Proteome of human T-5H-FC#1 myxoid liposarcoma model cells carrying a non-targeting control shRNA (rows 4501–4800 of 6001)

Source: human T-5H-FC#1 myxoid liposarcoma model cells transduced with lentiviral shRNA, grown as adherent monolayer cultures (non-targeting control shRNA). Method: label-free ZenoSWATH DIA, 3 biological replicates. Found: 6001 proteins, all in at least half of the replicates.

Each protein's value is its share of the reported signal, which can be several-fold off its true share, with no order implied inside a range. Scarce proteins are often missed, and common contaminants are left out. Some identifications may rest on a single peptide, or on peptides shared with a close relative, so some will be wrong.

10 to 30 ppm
gene	description
ABLIM3	Actin-binding LIM protein 3
ABT1	Activator of basal transcription 1
ACAD8	Isobutyryl-CoA dehydrogenase, mitochondrial
ACOT8	Acyl-coenzyme A thioesterase 8
ACYP2	Acylphosphatase-2
ADAM19	Disintegrin and metalloproteinase domain-containing protein 19
AGAP3	Arf-GAP with GTPase, ANK repeat and PH domain-containing protein 3
AGRN	Agrin
AKT3	RAC-gamma serine/threonine-protein kinase
ANAPC10	Anaphase-promoting complex subunit 10
ANAPC16	Anaphase-promoting complex subunit 16
APOBEC3C	DNA dC->dU-editing enzyme APOBEC-3C
ARHGAP24	Rho GTPase-activating protein 24
ARHGEF40	Rho guanine nucleotide exchange factor 40
ATE1	Arginyl-tRNA--protein transferase 1
ATF1	Cyclic AMP-dependent transcription factor ATF-1
ATN1	Atrophin-1
ATP2B3	Plasma membrane calcium-transporting ATPase 3
ATR	Serine/threonine-protein kinase ATR
AUH	Methylglutaconyl-CoA hydratase, mitochondrial
AURKAIP1	Small ribosomal subunit protein mS38
AURKB	Aurora kinase B
BAIAP2	BAR/IMD domain-containing adapter protein 2
BAZ1A	Bromodomain adjacent to zinc finger domain protein 1A
BCAR3	Breast cancer anti-estrogen resistance protein 3
BCS1L	Mitochondrial chaperone BCS1
BET1L	BET1-like protein
BIN3	Bridging integrator 3
BLOC1S5	Biogenesis of lysosome-related organelles complex 1 subunit 5
BMS1	Ribosome biogenesis protein BMS1 homolog
BPTF	Nucleosome-remodeling factor subunit BPTF
C8orf88	Uncharacterized protein C8orf88
CAMKK2	Calcium/calmodulin-dependent protein kinase kinase 2
CAPN5	Calpain-5
CASC3	Protein CASC3
CCDC174	Coiled-coil domain-containing protein 174
CD58	Lymphocyte function-associated antigen 3
CDKAL1	Threonylcarbamoyladenosine tRNA methylthiotransferase
CENPH	Centromere protein H
CEP131	Centrosomal protein of 131 kDa
CFAP298	Cilia- and flagella-associated protein 298
CLDND1	Claudin domain-containing protein 1
CLPTM1L	Lipid scramblase CLPTM1L
CNOT7	CCR4-NOT transcription complex subunit 7
CNTNAP1	Contactin-associated protein 1
COG1	Conserved oligomeric Golgi complex subunit 1
CPNE2	Copine-2
CPT2	Carnitine O-palmitoyltransferase 2, mitochondrial
CRYBG3	Very large A-kinase anchor protein
CSNK1E	Casein kinase I isoform epsilon
CWC22	Pre-mRNA-splicing factor CWC22 homolog
CWC25	Pre-mRNA-splicing factor CWC25 homolog
CXorf38	Uncharacterized protein CXorf38
CYBRD1	Plasma membrane ascorbate-dependent reductase CYBRD1
CYHR1	
CYSTM1	Cysteine-rich and transmembrane domain-containing protein 1
DAG1	Dystroglycan 1
DCAF13	DDB1- and CUL4-associated factor 13
DCAF16	DDB1- and CUL4-associated factor 16
DDX28	Probable ATP-dependent RNA helicase DDX28
DDX51	ATP-dependent RNA helicase DDX51
DGKZ	Diacylglycerol kinase zeta
DNAJB2	DnaJ homolog subfamily B member 2
DOCK10	Dedicator of cytokinesis protein 10
DPH6	Diphthine--ammonia ligase
DPY19L1	Protein C-mannosyl-transferase DPY19L1
DPYD	Dihydropyrimidine dehydrogenase [NADP(+)]
DTL	Denticleless protein homolog
EAPP	E2F-associated phosphoprotein
ECD	Protein ecdysoneless homolog
EDIL3	EGF-like repeat and discoidin I-like domain-containing protein 3
EFR3A	Protein EFR3 homolog A
EHMT2	Histone-lysine N-methyltransferase EHMT2
EIF2D	Eukaryotic translation initiation factor 2D
ELL	RNA polymerase II elongation factor ELL
ELOVL5	Very long chain fatty acid elongase 5
ERCC3	General transcription and DNA repair factor IIH helicase/translocase subunit XPB
FAM177A1	Protein FAM177A1
FAM193A	Protein FAM193A
FANCI	Fanconi anemia group I protein
FASTKD5	FAST kinase domain-containing protein 5, mitochondrial
FBXO7	F-box only protein 7
FERMT1	Fermitin family homolog 1
FNBP1	Formin-binding protein 1
FOCAD	Focadhesin
FRMD4A	FERM domain-containing protein 4A
GABPB1	GA-binding protein subunit beta-1
GAMT	Guanidinoacetate N-methyltransferase
GCFC2	Intron Large complex component GCFC2
GFER	FAD-linked sulfhydryl oxidase ALR
GFM2	Ribosome-releasing factor 2, mitochondrial
GGPS1	Geranylgeranyl pyrophosphate synthase
GLMN	Glomulin
GMIP	GEM-interacting protein
GNAI1	Guanine nucleotide-binding protein G(i) subunit alpha-1
GNAQ	Guanine nucleotide-binding protein G(q) subunit alpha
GORASP1	Golgi reassembly-stacking protein 1
GPALPP1	GPALPP motifs-containing protein 1
GPCPD1	Glycerophosphocholine phosphodiesterase GPCPD1
GPN3	GPN-loop GTPase 3
GRB10	Growth factor receptor-bound protein 10
GRK2	Beta-adrenergic receptor kinase 1
GSTZ1	Maleylacetoacetate isomerase
HAUS4	HAUS augmin-like complex subunit 4
HAUS7	HAUS augmin-like complex subunit 7
HECTD3	E3 ubiquitin-protein ligase HECTD3
HEG1	Protein HEG homolog 1
HINT3	Adenosine 5'-monophosphoramidase HINT3
IFITM3	Interferon-induced transmembrane protein 3
INTS10	Integrator complex subunit 10
IPO8	Importin-8
ITGB5	Integrin beta-5
ITM2C	Integral membrane protein 2C
KATNB1	Katanin p80 WD40 repeat-containing subunit B1
KCTD9	BTB/POZ domain-containing protein KCTD9
KIAA2013	Uncharacterized protein KIAA2013
KIF14	Kinesin-like protein KIF14
KLHL42	Kelch-like protein 42
KPNA7	Importin subunit alpha-8
LENG8	Leukocyte receptor cluster member 8
LYRM2	LYR motif-containing protein 2
MACROD1	ADP-ribose glycohydrolase MACROD1
MARVELD1	MARVEL domain-containing protein 1
MBD1	Methyl-CpG-binding domain protein 1
MCCC1	Methylcrotonoyl-CoA carboxylase subunit alpha, mitochondrial
MDN1	Midasin
MED1	Mediator of RNA polymerase II transcription subunit 1
MED22	Mediator of RNA polymerase II transcription subunit 22
MED29	Mediator of RNA polymerase II transcription subunit 29
MED30	Mediator of RNA polymerase II transcription subunit 30
MEDAG	Mesenteric estrogen-dependent adipogenesis protein
MIER1	Mesoderm induction early response protein 1
MIS18A	Protein Mis18-alpha
MKRN2	E3 ubiquitin-protein ligase makorin-2
MMTAG2	Multiple myeloma tumor-associated protein 2
MPC2	Mitochondrial pyruvate carrier 2
MPDZ	Multiple PDZ domain protein
MPHOSPH10	U3 small nucleolar ribonucleoprotein protein MPP10
MPI	Mannose-6-phosphate isomerase
MRPL34	Large ribosomal subunit protein bL34m
MRPS12	Small ribosomal subunit protein uS12m
MRPS18C	Small ribosomal subunit protein bS18m
MSH3	DNA mismatch repair protein Msh3
MT-ATP8	ATP synthase F(0) complex subunit 8
MT-ND4	NADH-ubiquinone oxidoreductase chain 4
MTERF3	Transcription termination factor 3, mitochondrial
MVK	Mevalonate kinase
MYEF2	Myelin expression factor 2
N6AMT1	
NAA30	N-alpha-acetyltransferase 30
NAA38	N-alpha-acetyltransferase 38, NatC auxiliary subunit
NAXD	ATP-dependent (S)-NAD(P)H-hydrate dehydratase
NCAPG2	Condensin-2 complex subunit G2
NDOR1	NADPH-dependent diflavin oxidoreductase 1
NDUFAF1	Complex I intermediate-associated protein 30, mitochondrial
NEK9	Serine/threonine-protein kinase Nek9
NELFCD	Negative elongation factor C/D
NEMP1	Nuclear envelope integral membrane protein 1
NEPRO	Nucleolus and neural progenitor protein
NFIB	Nuclear factor 1 B-type
NFKBIB	NF-kappa-B inhibitor beta
NGLY1	Peptide-N(4)-(N-acetyl-beta-glucosaminyl)asparagine amidase
NIPBL	Nipped-B-like protein
NKTR	NK-tumor recognition protein
NME3	Nucleoside diphosphate kinase 3
NOL4L	Nucleolar protein 4-like
NOM1	Nucleolar MIF4G domain-containing protein 1
NSMCE2	E3 SUMO-protein ligase NSE2
NSUN4	5-cytosine rRNA methyltransferase NSUN4
NUB1	NEDD8 ultimate buster 1
NUFIP1	FMR1-interacting protein NUFIP1
ORC4	Origin recognition complex subunit 4
ORC6	Origin recognition complex subunit 6
OSBPL2	Oxysterol-binding protein-related protein 2
OTUD5	OTU domain-containing protein 5
PAGR1	PAXIP1-associated glutamate-rich protein 1
PARD3	Partitioning defective 3 homolog
PDCD4	Programmed cell death protein 4
PDZD11	PDZ domain-containing protein 11
PEX5	Peroxisomal targeting signal 1 receptor
PHACTR4	Phosphatase and actin regulator 4
PHLPP1	PH domain leucine-rich repeat-containing protein phosphatase 1
PIP4K2A	Phosphatidylinositol 5-phosphate 4-kinase type-2 alpha
PIP4P1	Type 1 phosphatidylinositol 4,5-bisphosphate 4-phosphatase
PISD	Phosphatidylserine decarboxylase proenzyme, mitochondrial
PLAU	Urokinase-type plasminogen activator
PLEKHF1	Pleckstrin homology domain-containing family F member 1
PLXNA1	Plexin-A1
PNPLA8	Calcium-independent phospholipase A2-gamma
POC1A	POC1 centriolar protein homolog A
POLA1	DNA polymerase alpha catalytic subunit
POLE	DNA polymerase epsilon catalytic subunit A
POLR3K	DNA-directed RNA polymerase III subunit RPC10
POMGNT2	Protein O-linked-mannose beta-1,4-N-acetylglucosaminyltransferase 2
PPP2R5C	Serine/threonine-protein phosphatase 2A 56 kDa regulatory subunit gamma isoform
PPP3CB	Serine/threonine-protein phosphatase 2B catalytic subunit beta isoform
PPP4R3A	Serine/threonine-protein phosphatase 4 regulatory subunit 3A
PRELID3B	PRELI domain containing protein 3B
PXDN	Peroxidasin homolog
PYGO2	Pygopus homolog 2
QPCTL	Glutaminyl-peptide cyclotransferase-like protein
RAB29	Ras-related protein Rab-7L1
RAB9A	Ras-related protein Rab-9A
RALBP1	RalA-binding protein 1
RANBP6	Ran-binding protein 6
RANGRF	Ran guanine nucleotide release factor
RASSF1	Ras association domain-containing protein 1
RB1	Retinoblastoma-associated protein
RCOR1	REST corepressor 1
REEP4	Receptor expression-enhancing protein 4
RETREG3	Reticulophagy regulator 3
RGL2	Ral guanine nucleotide dissociation stimulator-like 2
RIN1	Ras and Rab interactor 1
RNF220	E3 ubiquitin-protein ligase RNF220
SARM1	NAD(+) hydrolase SARM1
SCFD2	Sec1 family domain-containing protein 2
SCRN3	Secernin-3
SDHAF2	Succinate dehydrogenase assembly factor 2, mitochondrial
SEL1L	Protein sel-1 homolog 1
SERINC3	Serine incorporator 3
SETD2	Histone-lysine N-methyltransferase SETD2
SETD3	Actin-histidine N-methyltransferase
SH3GLB2	Endophilin-B2
SIRT1	NAD-dependent protein deacetylase sirtuin-1
SLC25A15	Mitochondrial ornithine transporter 1
SLC35E1	Solute carrier family 35 member E1
SLMAP	Sarcolemmal membrane-associated protein
SMARCA2	SWI/SNF-related matrix-associated actin-dependent regulator of chromatin subfamily A member 2
SMARCAL1	SWI/SNF-related matrix-associated actin-dependent regulator of chromatin subfamily A-like protein 1
SNX8	Sorting nexin-8
SP1	Transcription factor Sp1
SPATA5L1	
SPNS1	Protein spinster homolog 1
SPPL2A	Signal peptide peptidase-like 2A
SRCAP	Helicase SRCAP
SSNA1	Microtubule nucleation factor SSNA1
SUFU	Suppressor of fused homolog
TAF6	Transcription initiation factor TFIID subunit 6
TAMM41	Phosphatidate cytidylyltransferase, mitochondrial
TAOK3	Serine/threonine-protein kinase TAO3
TBC1D13	TBC1 domain family member 13
TBC1D24	TBC1 domain family member 24
TBC1D5	TBC1 domain family member 5
TCIRG1	V-type proton ATPase 116 kDa subunit a 3
THEM6	Protein THEM6
THOC5	THO complex subunit 5
THOC6	THO complex subunit 6
TIFA	TRAF-interacting protein with FHA domain-containing protein A
TIMP2	Metalloproteinase inhibitor 2
TMED8	Protein TMED8
TMEM115	Transmembrane protein 115
TMEM14C	Transmembrane protein 14C
TMEM160	Transmembrane protein 160
TMEM205	Transmembrane protein 205
TMEM223	Transmembrane protein 223
TMEM65	Transmembrane protein 65
TMEM9	Proton-transporting V-type ATPase complex assembly regulator TMEM9
TNS3	Tensin-3
TOMM6	Mitochondrial import receptor subunit TOM6 homolog
TOX2	TOX high mobility group box family member 2
TRAPPC12	Trafficking protein particle complex subunit 12
TRAPPC8	Trafficking protein particle complex subunit 8
TRIM22	E3 ubiquitin-protein ligase TRIM22
TRRAP	Transformation/transcription domain-associated protein
TSEN34	tRNA-splicing endonuclease subunit Sen34
TST	Thiosulfate sulfurtransferase
TTI2	TELO2-interacting protein 2
TTK	Dual specificity protein kinase TTK
TTYH3	Protein tweety homolog 3
TXNDC15	Thioredoxin domain-containing protein 15
UBAP1	Ubiquitin-associated protein 1
UBASH3A	Ubiquitin-associated and SH3 domain-containing protein A
UBIAD1	UbiA prenyltransferase domain-containing protein 1
UEVLD	Ubiquitin-conjugating enzyme E2 variant 3
UPF2	Regulator of nonsense transcripts 2
UQCC1	Ubiquinol-cytochrome c reductase complex assembly factor 1
UQCC3	Ubiquinol-cytochrome-c reductase complex assembly factor 3
UROS	
USP48	Ubiquitin carboxyl-terminal hydrolase 48
UTP18	U3 small nucleolar RNA-associated protein 18 homolog
UXT	Protein UXT
VAMP5	Vesicle-associated membrane protein 5
VCPIP1	Deubiquitinating protein VCPIP1
VPS26C	Vacuolar protein sorting-associated protein 26C
VPS37C	Vacuolar protein sorting-associated protein 37C
VPS50	Syndetin
VPS52	Vacuolar protein sorting-associated protein 52 homolog
VPS72	Vacuolar protein sorting-associated protein 72 homolog
WASF1	Actin-binding protein WASF1
WDR13	WD repeat-containing protein 13
WDR41	WD repeat-containing protein 41
WDR73	Integrator complex assembly factor WDR73
WIPF1	WAS/WASL-interacting protein family member 1
WIZ	Protein Wiz
YPEL5	Protein yippee-like 5
ZFAND1	AN1-type zinc finger protein 1
ZMYM2	Zinc finger MYM-type protein 2
ZNF609	Zinc finger protein 609
ZNF787	Zinc finger protein 787
ZNF830	Zinc finger protein 830